**NCU06783 – ATP citrate synthase in Neurospora crassa [V5IN52]**

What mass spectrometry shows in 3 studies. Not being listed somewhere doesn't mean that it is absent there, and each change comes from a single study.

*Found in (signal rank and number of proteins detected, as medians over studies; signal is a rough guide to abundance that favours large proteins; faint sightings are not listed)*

- cultured cells | no. 100 of 3200 (2 studies, 68 to 140)
- mycelium | no. 110 of 3600 (1 study)
- conidia | no. 310 of 3600 (1 study)